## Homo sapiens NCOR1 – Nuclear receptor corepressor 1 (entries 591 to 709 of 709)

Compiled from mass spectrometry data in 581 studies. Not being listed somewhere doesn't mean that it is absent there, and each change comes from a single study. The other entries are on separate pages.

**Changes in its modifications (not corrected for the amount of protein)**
- S158 phosphorylation (O75376): MRTX1257 (72 h) vs DMSO — human SW837 colorectal cancer cells — 1.7-fold higher (n=4)
- S1592 phosphorylation (O75376): 10% serum (10 min) vs untreated — human cardiac myocytes (HCM) in culture — 1.5-fold higher (n=4)
- S1592 phosphorylation (O75376): 10% serum (10 min) vs untreated — human DLD-1 cells — 1.8-fold higher (n=4)
- S172 phosphorylation (O75376): cisplatin for 24 h vs untreated, V5 control cells — human OVCAR5 ovarian cancer cells — 3.1-fold higher (n=4)
- S172 phosphorylation (O75376): cisplatin for 24 h vs untreated, V5-CT45 cells — human OVCAR5 ovarian cancer cells — 4.2-fold higher (n=4)
- S172 phosphorylation (O75376): USP7 inhibitor (2 h) vs untreated — human retinal pigment epithelial cells — 1.8-fold lower (n=3)
- S172 phosphorylation (O75376): USP7 inhibitor (4 h) vs untreated — human retinal pigment epithelial cells — 2.4-fold lower (n=2)
- S172 phosphorylation (O75376): okadaic acid vs untreated — human retinal pigment epithelial cells — 1.5-fold lower (n=3)
- S172 phosphorylation (O75376): LB-100 (4 µM, 12 h) vs untreated — human SW-480 colorectal adenocarcinoma cells — 1.5-fold lower (n=4)
- S1756 phosphorylation (O75376): 8 days vs 0 min of differentiation — human pluripotent stem cells differentiating into cerebral organoids — 1.7-fold higher (n=4)
- S1758 phosphorylation (O75376): MRTX1257 (24 h) vs DMSO — human NCI-H358 lung cancer cells — 1.6-fold higher (n=4)
- S1977 phosphorylation (O75376): CT45 siRNA vs control siRNA, carboplatin — human 59M ovarian cancer cells — 2.2-fold higher (n=4)
- S1977 phosphorylation (O75376): 10% serum (10 min) vs untreated — human cardiac myocytes (HCM) in culture — 1.8-fold higher (n=4)
- S1977 phosphorylation (O75376): cisplatin for 24 h vs untreated, V5-CT45 cells — human OVCAR5 ovarian cancer cells — 1.9-fold higher (n=4)
- S1981 phosphorylation (O75376): CT45 siRNA vs control siRNA, carboplatin — human 59M ovarian cancer cells — 2.3-fold higher (n=4)
- S1981 phosphorylation (O75376): 10% serum (10 min) vs untreated — human HaCaT cells — 6-fold lower (n=4)
- S1981 phosphorylation (O75376): cisplatin for 24 h vs untreated, V5 control cells — human OVCAR5 ovarian cancer cells — 2.3-fold higher (n=4)
- S1981 phosphorylation (O75376): cisplatin for 24 h vs untreated, V5-CT45 cells — human OVCAR5 ovarian cancer cells — 3.2-fold higher (n=4)
- S2025 phosphorylation (O75376): additional 10% serum (10 min) vs untreated — human SU-DHL-4 cells — 80-fold higher (n=4)
- S2084 phosphorylation (O75376): 10% serum (10 min) vs untreated — human cardiac myocytes (HCM) in culture — 1.6-fold higher (n=4)
- S2088 phosphorylation (A0A088AWL3): kinase-dead DYRK1A(K188R)-SFB vs wild-type DYRK1A-SFB overexpression — human RPE-1 retinal pigment epithelial cells — 1.8-fold higher (n=4)
- S2102 phosphorylation (O75376): MRTX1257 (72 h) vs DMSO — human SW837 colorectal cancer cells — 1.7-fold higher (n=4)
- S2120 phosphorylation (O75376): cisplatin for 24 h vs untreated, V5-CT45 cells — human OVCAR5 ovarian cancer cells — 1.9-fold lower (n=4)
- S2120 phosphorylation (O75376): okadaic acid vs untreated — human retinal pigment epithelial cells — 1.4-fold lower (n=3)
- S2120 phosphorylation (O75376): 4 days vs 0 min of differentiation — human pluripotent stem cells differentiating into cerebral organoids — 1.8-fold higher (n=4)
- S2120 phosphorylation (O75376): 8 days vs 0 min of differentiation — human pluripotent stem cells differentiating into cerebral organoids — 1.7-fold higher (n=4)
- S2136 phosphorylation (O75376): MRTX1257 (24 h) vs DMSO — human NCI-H358 lung cancer cells — 1.4-fold higher (n=4)
- S2136 phosphorylation (O75376): okadaic acid vs untreated — human retinal pigment epithelial cells — 1.4-fold lower (n=3)
- S2136 phosphorylation (O75376): 4 days vs 0 min of differentiation — human pluripotent stem cells differentiating into cerebral organoids — 1.6-fold higher (n=4)
- S2136 phosphorylation (O75376): 8 days vs 0 min of differentiation — human pluripotent stem cells differentiating into cerebral organoids — 1.7-fold higher (n=4)
- S2151 phosphorylation (O75376): cisplatin for 24 h vs untreated, V5 control cells — human OVCAR5 ovarian cancer cells — 2-fold lower (n=4)
- S2151 phosphorylation (O75376): cisplatin for 24 h vs untreated, V5-CT45 cells — human OVCAR5 ovarian cancer cells — 2.2-fold lower (n=4)
- S2184 phosphorylation (O75376): MRTX1257 (24 h) vs DMSO — human NCI-H358 lung cancer cells — 1.3-fold higher (n=4)
- S2184 phosphorylation (O75376): 1 day vs 0 min of differentiation — human pluripotent stem cells differentiating into cerebral organoids — 1.3-fold higher (n=4)
- S2184 phosphorylation (O75376): 8 days vs 0 min of differentiation — human pluripotent stem cells differentiating into cerebral organoids — 1.6-fold higher (n=4)
- S224 phosphorylation (O75376): activation for 18 h vs unstimulated — human Jurkat T cells — 1.6-fold higher (n=3)
- S224 phosphorylation (O75376): 4 days vs 0 min of differentiation — human pluripotent stem cells differentiating into cerebral organoids — 1.6-fold higher (n=4)
- S224 phosphorylation (O75376): 8 days vs 0 min of differentiation — human pluripotent stem cells differentiating into cerebral organoids — 1.5-fold higher (n=4)
- S224 phosphorylation (O75376): DYRK1A knockdown (doxycycline 72 h) vs same cells without doxycycline — human U251 glioblastoma cells carrying doxycycline-inducible shRNA — 1.8-fold higher (n=4)
- S2253 phosphorylation (O75376): 10% serum (10 min) vs untreated — human cardiac myocytes (HCM) in culture — 2.6-fold lower (n=4)
- S2274 phosphorylation (O75376): 10% serum (10 min) vs untreated — human cardiac myocytes (HCM) in culture — 5-fold lower (n=4)
- S2315 phosphorylation (O75376): 30 min anti-IgM stimulation vs unstimulated, both with DMSO solvent — human BL-2 Burkitt lymphoma cells — 1.5-fold lower (n=2)
- S2315 phosphorylation (O75376): LB-100 (4 µM, 12 h) vs untreated — human SW-480 colorectal adenocarcinoma cells — 2.3-fold higher (n=4)
- S2335 phosphorylation (O75376): 10% serum (10 min) vs untreated — human BT-474 cells — 5.6-fold higher (n=4)
- S2335 phosphorylation (O75376): 10% serum (10 min) vs untreated — human cardiac myocytes (HCM) in culture — 5.2-fold higher (n=4)
- S2335 phosphorylation (O75376): FGF4 (1 h) vs untreated — human MCF-7 breast cancer cells — 4-fold higher (n=3)
- S2335 and/or S2337 phosphorylation (O75376): Humanin (200 nM, 12 h) vs untreated — patient-derived glioblastoma stem-like cells grown in culture — 2.8-fold lower (n=3)
- S2337 phosphorylation (O75376): 10% serum (10 min) vs untreated — human cardiac myocytes (HCM) in culture — 1.7-fold lower (n=4)
- S2337 phosphorylation (O75376): DYRK1A knockdown (doxycycline 72 h) vs same cells without doxycycline — human U251 glioblastoma cells carrying doxycycline-inducible shRNA — 3.9-fold higher (n=4)
- S2355 phosphorylation (O75376): 10% serum (10 min) vs untreated — human cardiac myocytes (HCM) in culture — 52-fold lower (n=4)
- S2358 phosphorylation (O75376): 10% serum (10 min) vs untreated — human BT-474 cells — 33-fold lower (n=4)
- S2436 and/or S2438 phosphorylation (O75376): cisplatin for 24 h vs untreated, V5 control cells — human OVCAR5 ovarian cancer cells — 2.7-fold higher (n=4)
- S2436 and/or S2438 phosphorylation (O75376): cisplatin for 24 h vs untreated, V5-CT45 cells — human OVCAR5 ovarian cancer cells — 1.8-fold higher (n=4)
- S2438 phosphorylation (O75376): MRTX1257 (24 h) vs DMSO — human NCI-H358 lung cancer cells — 1.5-fold higher (n=4)
- S509 phosphorylation (O75376): 30 min anti-IgM stimulation vs unstimulated, both with DMSO solvent — human BL-2 Burkitt lymphoma cells — 2.6-fold higher (n=2)
- S509 phosphorylation (O75376): 10% serum (10 min) vs untreated — human cardiac myocytes (HCM) in culture — 4-fold higher (n=4)
- S509 phosphorylation (O75376): 10% serum (10 min) vs untreated — human HaCaT cells — 3.2-fold higher (n=4)
- S509 phosphorylation (O75376): SCF (8 min) vs untreated — human skin-derived mast cells cultured from skin — quantified only in SCF 8 min (n=3)
- S509 phosphorylation (O75376): SCF (30 min) vs untreated — human skin-derived mast cells cultured from skin — quantified only in SCF 30 min (n=3)
- S509 phosphorylation (O75376): SCF (8 min) vs untreated — human skin-derived mast cells cultured from foreskin tissue — quantified only in SCF 8 min (n=3)
- S509 phosphorylation (O75376): SCF (30 min) vs untreated — human skin-derived mast cells cultured from foreskin tissue — quantified only in SCF 30 min (n=3)
- S70 phosphorylation (O75376): 10% serum (10 min) vs untreated — human BT-474 cells — 8.2-fold higher (n=4)
- S70 phosphorylation (O75376): 10% serum (10 min) vs untreated — human cardiac myocytes (HCM) in culture — 5.7-fold higher (n=4)
- S70 phosphorylation (O75376): 10% serum (10 min) vs untreated — human DLD-1 cells — 9.5-fold higher (n=4)
- S70 phosphorylation (O75376): glucagon vs vehicle — human hepatocellular carcinoma cells, phosphopeptide-enriched — 4.1-fold higher (n=4)
- S70 phosphorylation (O75376): 10% serum (10 min) vs untreated — human ML-1 cells — 6.5-fold higher (n=4)
- S70 phosphorylation (O75376): LB-100 (4 µM, 12 h) vs untreated — human SW-480 colorectal adenocarcinoma cells — 2.3-fold higher (n=4)
- S88 phosphorylation (O75376): 10% serum (10 min) vs untreated — human BT-474 cells — 7.8-fold higher (n=4)
- S88 phosphorylation (O75376): 10% serum (10 min) vs untreated — human cardiac myocytes (HCM) in culture — 220-fold higher (n=4)
- S88 phosphorylation (O75376): 10% serum (10 min) vs untreated — human DLD-1 cells — 380-fold higher (n=4)
- S88 phosphorylation (O75376): 10% serum (10 min) vs untreated — human HaCaT cells — 91-fold higher (n=4)
- S88 phosphorylation (O75376): 10% serum (10 min) vs untreated — human ML-1 cells — 26-fold higher (n=4)
- S88 phosphorylation (O75376): additional 10% serum (10 min) vs untreated — human SU-DHL-4 cells — 6-fold higher (n=4)
- S88 phosphorylation (O75376): LB-100 (4 µM, 12 h) vs untreated — human SW-480 colorectal adenocarcinoma cells — 3.7-fold higher (n=4)
- S917 phosphorylation (O75376): MRTX1257 (24 h) vs DMSO — human NCI-H358 lung cancer cells — 1.6-fold lower (n=4)
- S918 phosphorylation (O75376): SCF (8 min) vs untreated — human skin-derived mast cells cultured from skin — 2.5-fold higher (n=3)
- S918 phosphorylation (O75376): SCF (8 min) vs untreated — human skin-derived mast cells cultured from foreskin tissue — 2.5-fold higher (n=3)
- S918 phosphorylation (O75376): 10 µM ALGERNON (72 h) vs untreated — human U251 glioblastoma cells — 1.6-fold higher (n=4)
- S97 phosphorylation (O75376): 10% serum (10 min) vs untreated — human DLD-1 cells — 3-fold higher (n=4)
- S97 phosphorylation (O75376): 10% serum (10 min) vs untreated — human HaCaT cells — 2.7-fold higher (n=4)
- S992 phosphorylation (O75376): MRTX1257 (72 h) vs DMSO — human NCI-H358 lung cancer cells — 1.4-fold higher (n=4)
- S992 phosphorylation (O75376): vvDD-IL2 vaccinia virus infection vs mock — human PANC-1 pancreatic carcinoma cells — 1.5-fold lower (n=4)
- S992 phosphorylation (O75376): DYRK1B-SFB overexpression (doxycycline, 36 h) vs DYRK1B control line — human RPE1 epithelial cells — 1.9-fold lower (n=2)
- S992 phosphorylation (O75376): MRTX1257 (24 h) vs DMSO — human SW837 colorectal cancer cells — 1.3-fold higher (n=4)
- S999 phosphorylation (O75376): MRTX1257 (24 h) vs DMSO — human NCI-H358 lung cancer cells — 1.4-fold higher (n=4)
- S999 phosphorylation (O75376): SCF (8 min) vs untreated — human skin-derived mast cells cultured from skin — 1.6-fold lower (n=3)
- S999 phosphorylation (O75376): SCF (30 min) vs untreated — human skin-derived mast cells cultured from skin — 1.8-fold lower (n=3)
- S999 phosphorylation (O75376): SCF (8 min) vs untreated — human skin-derived mast cells cultured from foreskin tissue — 1.6-fold lower (n=3)
- S999 phosphorylation (O75376): SCF (30 min) vs untreated — human skin-derived mast cells cultured from foreskin tissue — 1.8-fold lower (n=3)
- S999 phosphorylation (O75376): 4 days vs 0 min of differentiation — human pluripotent stem cells differentiating into cerebral organoids — 1.6-fold higher (n=4)
- S999 phosphorylation (O75376): 8 days vs 0 min of differentiation — human pluripotent stem cells differentiating into cerebral organoids — 1.6-fold higher (n=4)
- S999 phosphorylation (O75376): LB-100 (4 µM, 12 h) vs untreated — human SW-480 colorectal adenocarcinoma cells — 3.9-fold lower (n=4)
- T1148 phosphorylation (O75376): 30 min anti-IgM stimulation vs unstimulated, both with DMSO solvent — human BL-2 Burkitt lymphoma cells — 2.7-fold lower (n=2)
- T1367 phosphorylation (O75376): HBSS starvation (1 h) vs fed DMEM — human A549 cells — 1.7-fold lower (n=6)
- T1367 phosphorylation (O75376): SCF (30 min) vs untreated — human skin-derived mast cells cultured from skin — 4-fold lower (n=3)
- T1367 phosphorylation (O75376): SCF (30 min) vs untreated — human skin-derived mast cells cultured from foreskin tissue — 4-fold lower (n=3)
- T1367 phosphorylation (O75376): 4 days vs 0 min of differentiation — human pluripotent stem cells differentiating into cerebral organoids — 2-fold higher (n=4)
- T1367 phosphorylation (O75376): 8 days vs 0 min of differentiation — human pluripotent stem cells differentiating into cerebral organoids — 1.9-fold higher (n=4)
- T1386 phosphorylation (O75376): 10% serum (10 min) vs untreated — human BT-474 cells — 7-fold lower (n=4)
- T1386 phosphorylation (O75376): 10 µM ALGERNON (72 h) vs untreated — human U251 glioblastoma cells — 1.7-fold higher (n=4)
- T1484 phosphorylation (O75376): 10% serum (10 min) vs untreated — human cardiac myocytes (HCM) in culture — 1.6-fold lower (n=4)
- T1522 phosphorylation (O75376): 30 min anti-IgM stimulation vs unstimulated, both with DMSO solvent — human BL-2 Burkitt lymphoma cells — 2.9-fold lower (n=2)
- T1522 phosphorylation (O75376): MRTX1257 (24 h) vs DMSO — human NCI-H358 lung cancer cells — 1.5-fold higher (n=4)
- T1522 phosphorylation (O75376): vvDD-IL2 vaccinia virus infection vs mock — human PANC-1 pancreatic carcinoma cells — 2.7-fold lower (n=4)
- T1522 phosphorylation (O75376): 1 day vs 0 min of differentiation — human pluripotent stem cells differentiating into cerebral organoids — 1.3-fold higher (n=4)
- T1522 phosphorylation (O75376): 4 days vs 0 min of differentiation — human pluripotent stem cells differentiating into cerebral organoids — 1.8-fold higher (n=4)
- T1522 phosphorylation (O75376): 8 days vs 0 min of differentiation — human pluripotent stem cells differentiating into cerebral organoids — 1.6-fold higher (n=4)
- T1670 phosphorylation (O75376): additional 10% serum (10 min) vs untreated — human SU-DHL-4 cells — 2.9-fold lower (n=4)
- T2396 phosphorylation (O75376): 30 min anti-IgM stimulation vs unstimulated, both with DMSO solvent — human BL-2 Burkitt lymphoma cells — 1.4-fold lower (n=2)
- T2396 phosphorylation (O75376): 10% serum (10 min) vs untreated — human cardiac myocytes (HCM) in culture — 38-fold lower (n=4)
- T2396 phosphorylation (O75376): 10% serum (10 min) vs untreated — human MIA PaCa-2 cells — 41-fold lower (n=4)
- T2396 phosphorylation (O75376): 10% serum (10 min) vs untreated — human ML-1 cells — 3.4-fold lower (n=4)
- T2396 phosphorylation (O75376): LB-100 (4 µM, 12 h) vs untreated — human SW-480 colorectal adenocarcinoma cells — 1.9-fold higher (n=4)
- T2399 phosphorylation (O75376): 10% serum (10 min) vs untreated — human BT-474 cells — 4.1-fold higher (n=4)
- T568 phosphorylation (O75376): MRTX1257 (24 h) vs DMSO — human MIA PaCa-2 pancreatic cancer cells — 1.4-fold lower (n=4)
- T568 phosphorylation (O75376): vvDD-IL2 vaccinia virus infection vs mock — human PANC-1 pancreatic carcinoma cells — 1.9-fold lower (n=4)
- T590 phosphorylation (O75376): 10% serum (10 min) vs untreated — human DLD-1 cells — 45-fold higher (n=4)
- Y1212 phosphotyrosine (O75376): pirtobrutinib vs DMSO in BTK L528W cells — human TMD8 lymphoma cells expressing BTK — 2.5-fold lower (n=3)
- Y1476 phosphorylation (O75376): MRTX1257 (24 h) vs DMSO — human NCI-H358 lung cancer cells — 1.3-fold higher (n=4)